# Mmut Methylmalonyl-CoA mutase, mitochondrial in Mus musculus (entries 1 to 213 of 427)

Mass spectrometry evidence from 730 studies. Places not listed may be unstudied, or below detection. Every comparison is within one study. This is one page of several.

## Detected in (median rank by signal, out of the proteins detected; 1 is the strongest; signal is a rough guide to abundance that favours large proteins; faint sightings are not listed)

- colon epithelium (Mus musculus with Citrobacter rodentium) — no. 270 of 6300 (1 study)
- diaphragm — no. 320 of 6100 (1 study)
- forebrain — no. 360 of 7600 (1 study)
- heart infarct border zone — no. 230 of 2900 (1 study)
- brown adipose tissue — no. 290 of 4300 (11 studies, middle half 230 to 330)
- adipose tissue — no. 380 of 6500 (1 study)
- left ventricle — no. 380 of 4600 (7 studies, 150 to 750)
- gonadal adipose tissue — no. 460 of 6400 (1 study)
- right ventricle — no. 410 of 4800 (4 studies, 310 to 730)
- left atrium — no. 450 of 5300 (2 studies, 400 to 500)
- kidney — no. 430 of 4800 (28 studies, middle half 350 to 630)
- heart left ventricle — no. 310 of 2500 (8 studies, middle half 290 to 470)
- right atrium — no. 460 of 5500 (2 studies, 400 to 520)
- astrocytes — no. 560 of 6800 (2 studies, 370 to 760)
- hepatocytes — no. 410 of 3600 (6 studies, 280 to 920)
- gastric epithelial cells — no. 460 of 4400 (1 study)
- colon epithelial cells — no. 470 of 4700 (5 studies, 420 to 2300)
- Y1 cells — no. 400 of 3400 (1 study)
- heart — no. 420 of 3400 (36 studies, middle half 320 to 520)
- liver — no. 480 of 4500 (97 studies, middle half 330 to 660)
- cardiomyocytes — no. 300 of 1600 (4 studies, 210 to 600)
- kidney tubules — no. 580 of 6100 (2 studies, 520 to 640)
- pancreas — no. 650 of 7000 (3 studies, 330 to 660)
- alveolar type 2 cells — no. 480 of 3700 (1 study)
- submandibular gland — no. 510 of 3900 (1 study)
- lacrimal gland — no. 310 of 1500 (1 study)
- epididymal white adipose tissue — no. 580 of 4800 (5 studies, 160 to 1400)
- B16-F10 cells — no. 720 of 7400 (1 study)
- primary hepatocytes — no. 600 of 4900 (2 studies, 530 to 660)
- sublingual gland — no. 540 of 3900 (1 study)
- intestinal crypts — no. 550 of 4100 (1 study)
- N9 microglia — no. 700 of 6300 (1 study)
- muscle — no. 530 of 3500 (2 studies, 440 to 620)
- subcutaneous white adipose tissue — no. 710 of 6100 (3 studies, 440 to 1000)
- stomach — no. 820 of 7700 (3 studies, 530 to 2600)
- brain endothelial cells — no. 660 of 4900 (4 studies, 450 to 1100)
- skeletal muscle fibers — no. 410 of 1800 (1 study)
- large intestine — no. 870 of 7300 (1 study)
- midbrain — no. 800 of 5100 (1 study)
- pancreatic cancer cells — no. 970 of 7100 (1 study)
- lymph node fibroblastic reticular cells — no. 600 of 2800 (1 study)
- rectus femoris muscle — no. 600 of 2700 (1 study)
- thalamus — no. 1100 of 8800 (1 study)
- soleus muscle — no. 780 of 4200 (7 studies, 360 to 1100)
- LLC cells — no. 890 of 5500 (1 study)
- lung fibroblasts — no. 1000 of 7100 (1 study)
- tendon — no. 670 of 3000 (2 studies, 610 to 740)
- kidney cortex — no. 520 of 1700 (2 studies, 490 to 550)
- embryo head — no. 1100 of 7400 (1 study)
- IMG microglial cells — no. 1100 of 7700 (2 studies, 1100 to 1200)
- gonadal white adipocytes — no. 1100 of 7600 (1 study)
- MIN6 cells — no. 990 of 5600 (2 studies, 810 to 1200)
- pancreatic islets — no. 1100 of 5700 (6 studies, 800 to 1600)
- kidney (Mus musculus with Mouse kidney parvovirus) — no. 650 of 2100 (1 study)
- aortic root — no. 710 of 2400 (1 study)
- colon absorptive progenitor cells — no. 590 of 1600 (1 study)
- colon enterocytes — no. 560 of 1500 (1 study)
- muscle-tendon junction — no. 850 of 3400 (1 study)
- liver sinusoidal endothelial cells — no. 1200 of 6500 (1 study)
- gonadal white adipose tissue — no. 480 of 1000 (1 study)
- KP-1 cells — no. 910 of 3600 (1 study)
- colon crypt stem cells — no. 620 of 1600 (1 study)
- extensor digitorum longus muscle — no. 910 of 3400 (2 studies, 760 to 1100)
- cortical astrocytes — no. 1300 of 6500 (1 study)
- colon tuft cells — no. 450 of 830 (1 study)
- splenic red pulp macrophages — no. 1300 of 6400 (1 study)
- orthotopic ovarian tumor — no. 490 of 930 (1 study)
- lung — no. 1200 of 5700 (18 studies, middle half 1100 to 1600)
- LM3 cells — no. 1300 of 5800 (1 study)
- mixed forebrain culture — no. 960 of 3300 (1 study)
- aorta — no. 1100 of 4000 (4 studies, 940 to 2700)
- cancer-associated fibroblasts — no. 1200 of 5500 (1 study)
- cerebellum — no. 1100 of 4500 (10 studies, middle half 1000 to 1700)
- J774A.1 cells — no. 1300 of 5900 (1 study)
- subcutaneous adipose tissue — no. 1300 of 6200 (2 studies, 740 to 1900)
- proximal colon — no. 1300 of 5900 (1 study)
- distal colon — no. 1300 of 6000 (1 study)
- cortical thymic epithelial cells — no. 910 of 2900 (1 study)
- spinal cord stem cell cultures — no. 1200 of 4900 (1 study)
- colon secretory progenitor cells — no. 570 of 1100 (1 study)
- KPK cells — no. 1000 of 3700 (1 study)
- striatum — no. 1300 of 5700 (7 studies, 880 to 1700)
- prefrontal cortex — no. 1300 of 5600 (4 studies, 1100 to 2200)
- osteoclasts — no. 1000 of 3400 (1 study)
- intestinal organoids — no. 1200 of 4600 (3 studies, 1100 to 1200)
- hypothalamus — no. 1400 of 6000 (7 studies, 380 to 2400)
- hippocampal neurons — no. 1500 of 7300 (2 studies, 1200 to 1900)
- quadriceps muscle — no. 1100 of 4000 (3 studies, 560 to 1200)
- EpH4 cells — no. 760 of 1800 (1 study)
- cecum — no. 1200 of 4200 (1 study)
- ventral tegmental area — no. 1000 of 3200 (1 study)
- skeletal muscle — no. 1000 of 3300 (15 studies, middle half 820 to 1200)
- mIMCD-3 cells — no. 1300 of 5100 (2 studies, 1100 to 1500)
- B16 cells — no. 1300 of 5600 (1 study)
- skin fibroblasts — no. 1300 of 5400 (1 study)
- iKras PDAC cells — no. 1300 of 5100 (1 study)
- intestinal epithelial cells — no. 1600 of 7300 (1 study)
- thoracic aorta — no. 1600 of 7900 (1 study)
- liver endothelial cells — no. 1200 of 4100 (1 study)
- abscess interface (Mus musculus with Staphylococcus aureus) — no. 870 of 2200 (1 study)
- circle of Willis — no. 1200 of 4000 (1 study)
- E0771 cells — no. 1500 of 6000 (1 study)
- type II pneumocytes — no. 770 of 1600 (1 study)
- Hepa 1-6 cells — no. 1700 of 7800 (1 study)
- sperm — no. 1300 of 4200 (3 studies, 770 to 2000)
- NSC-34 cells — no. 1500 of 6300 (1 study)
- visceral adipose tissue — no. 1600 of 6300 (2 studies, 840 to 2300)
- ovary — no. 1600 of 6900 (2 studies, 1500 to 1700)
- MH22a cells — no. 1600 of 6300 (1 study)
- cortical neurons (Mus musculus with West Nile virus) — no. 1400 of 4800 (1 study)
- glomeruli — no. 2000 of 9700 (1 study)
- RAW264.7 cells — no. 1400 of 5300 (3 studies, 1100 to 1500)
- nucleus accumbens — no. 1500 of 5400 (1 study)
- Paneth cells (Mus musculus with Salmonella enterica) — no. 1400 of 4600 (1 study)
- kidney glomerulus — no. 1900 of 8800 (1 study)
- mesangial cells — no. 1200 of 3500 (1 study)
- BMA3.1A7 cells — no. 1500 of 5500 (1 study)
- blood progenitor cells — no. 1900 of 8300 (1 study)
- neuroblastoma tumor — no. 1900 of 8200 (2 studies, 1400 to 2300)
- ileum — no. 1300 of 3800 (2 studies, 690 to 1800)
- retinal progenitor cells — no. 1400 of 4700 (1 study)
- triceps brachii muscle — no. 920 of 2000 (1 study)
- gastrocnemius muscle — no. 1200 of 3400 (5 studies, 1100 to 1300)
- Paneth cells — no. 1400 of 4600 (1 study)
- frontal cortex — no. 1500 of 5400 (2 studies, 1400 to 1700)
- intestine — no. 1600 of 6000 (4 studies, 750 to 4000)
- small intestine epithelium — no. 1400 of 4200 (2 studies, 1300 to 1400)
- kidney medullary cells — no. 1400 of 4200 (1 study)
- ML-1 cells — no. 1800 of 7000 (1 study)
- hepatoma cells — no. 2000 of 8600 (1 study)
- colon — no. 1300 of 3700 (10 studies, middle half 960 to 1600)
- naive CD4+ T cells — no. 1400 of 4200 (2 studies, 980 to 1800)
- cardiac outflow tract — no. 1700 of 6200 (1 study)
- olfactory bulb — no. 1300 of 3600 (3 studies, 1100 to 2000)
- granulosa cells — no. 1200 of 3200 (1 study)
- Hoxb8 progenitor cells — no. 1500 of 4800 (1 study)
- CGR8 cells — no. 1700 of 6000 (1 study)
- pluripotent stem cells — no. 1900 of 7000 (1 study)
- Hoxb8-derived macrophages — no. 1600 of 5100 (2 studies, 1000 to 2200)
- bEnd.3 cells — no. 1600 of 5300 (2 studies, 1500 to 1800)
- pancreatic epithelial cells — no. 1700 of 5400 (1 study)
- podocytes — no. 1700 of 5500 (2 studies, 1200 to 2100)
- brain — no. 1600 of 5200 (40 studies, middle half 1300 to 1900)
- fibroblasts — no. 1800 of 6400 (2 studies, 1300 to 2300)
- inhibitory forebrain neurons — no. 1400 of 3800 (1 study)
- dorsal root ganglion — no. 2000 of 7900 (3 studies, 1500 to 2700)
- prostate — no. 1300 of 3100 (2 studies, 1200 to 1300)
- C2C12 myotubes — no. 1400 of 3800 (3 studies, 1200 to 2300)
- bone marrow-derived dendritic cells (Mus musculus with Murine coronavirus) — no. 1200 of 2600 (1 study)
- dentate gyrus — no. 1600 of 4700 (1 study)
- Purkinje cells — no. 1200 of 2600 (1 study)
- 3T3-L1 adipocytes — no. 1300 of 3000 (1 study)
- liver-recruited macrophages — no. 1600 of 4600 (1 study)
- GT1-7 cells — no. 1400 of 3700 (1 study)
- macrophages — no. 1800 of 5500 (2 studies, 1500 to 2000)
- Neuro-2a cells — no. 2000 of 6900 (3 studies, 1600 to 2800)
- cortex — no. 1600 of 4200 (3 studies, 1500 to 1800)
- cerebral cortex — no. 1700 of 4800 (14 studies, middle half 1300 to 2200)
- Ba/F3 cells — no. 1700 of 4900 (3 studies, 1300 to 1700)
- C2C12 cells — no. 1900 of 6100 (2 studies, 1600 to 2100)
- microglia — no. 1900 of 6000 (9 studies, middle half 1400 to 2200)
- embryonic stem cells — no. 1700 of 4900 (26 studies, middle half 1500 to 2100)
- gastruloids — no. 1700 of 5000 (1 study)
- immortalized macrophages — no. 1700 of 4900 (1 study)
- cultured hippocampal neurons — no. 1700 of 4400 (1 study)
- small intestine — no. 1900 of 6000 (2 studies, 1500 to 2400)
- peritoneal macrophages — no. 2100 of 6800 (1 study)
- glomerular endothelial cells — no. 1600 of 4000 (1 study)
- hippocampus — no. 1700 of 4400 (38 studies, middle half 1300 to 1900)
- cortical cultures — no. 1600 of 4200 (1 study)
- reprogrammed hepatocytes — no. 1600 of 3800 (1 study)
- preCFU-E bone marrow progenitors — no. 1700 of 4400 (1 study)
- colon (Mus musculus with Citrobacter rodentium) — no. 1800 of 4700 (1 study)
- AML12 cells — no. 1600 of 4100 (3 studies, 1300 to 1700)
- glomerulus — no. 1700 of 4200 (5 studies, 640 to 2100)
- tibialis anterior muscle — no. 1200 of 2000 (3 studies, 900 to 1200)
- hematopoietic progenitor cells — no. 2100 of 6600 (1 study)
- calvarial osteoblasts — no. 1800 of 4800 (1 study)
- NIH-3T3 cells — no. 1800 of 4900 (7 studies, 1400 to 2300)
- bone marrow-derived macrophages — no. 2100 of 6200 (8 studies, middle half 1700 to 2900)
- bone marrow — no. 2100 of 6200 (3 studies, 1400 to 3500)
- NCU10K cells — no. 1600 of 3600 (1 study)
- pericytes — no. 1900 of 5000 (1 study)
- CLU177 cells — no. 1700 of 4100 (1 study)
- testis — no. 2000 of 5500 (8 studies, middle half 1700 to 2300)
- preosteoclasts — no. 2000 of 5600 (1 study)
- alveolar macrophages — no. 1700 of 4000 (1 study)
- retina — no. 1900 of 4800 (7 studies, 1400 to 2700)
- back skin — no. 1600 of 3600 (1 study)
- paw skin — no. 2300 of 6900 (2 studies, 2200 to 2400)
- BV-2 cells — no. 2200 of 6100 (4 studies, 1200 to 2300)
- embryonic cerebral cortex — no. 2200 of 6200 (2 studies, 1600 to 2800)
- jejunum — no. 2100 of 5400 (3 studies, 1900 to 3400)
- sciatic nerve — no. 2300 of 6700 (4 studies, 1800 to 2500)
- neural retina — no. 2200 of 6200 (2 studies, 2000 to 2400)
- spinal cord — no. 1600 of 3400 (4 studies, 1500 to 2200)
- aortic arch — no. 1300 of 1900 (2 studies, 1100 to 1400)
- oocytes — no. 2000 of 4700 (2 studies, 1600 to 2400)
- neural stem cells — no. 2400 of 6500 (2 studies, 930 to 3800)
- spleen — no. 2600 of 7800 (8 studies, middle half 2000 to 3200)
- B cells — no. 2300 of 6000 (3 studies, 2300 to 3200)
- T cells — no. 2300 of 6100 (3 studies, 1800 to 4800)
- Pfa1 cells — no. 1900 of 4100 (1 study)
- lung neutrophils — no. 1900 of 3800 (1 study)
- lung tumor — no. 2100 of 5000 (2 studies, 2100 to 2200)
- thymus — no. 2700 of 7900 (2 studies, 2200 to 3200)
- bone marrow-derived dendritic cells — no. 1600 of 2900 (2 studies, 1100 to 2200)
- corpus callosum — no. 2200 of 5100 (2 studies, 1900 to 2400)
- embryonic fibroblasts — no. 2500 of 6400 (19 studies, middle half 1900 to 2700)
- primary myoblasts — no. 2200 of 5000 (2 studies, 1900 to 2500)
- superior mesenteric artery — no. 1500 of 2400 (1 study)
- cortical cultures (Mus musculus with Human alphaherpesvirus 1) — no. 2000 of 4100 (1 study)
- immortalized bone marrow-derived macrophages — no. 2000 of 3900 (4 studies, 1100 to 2300)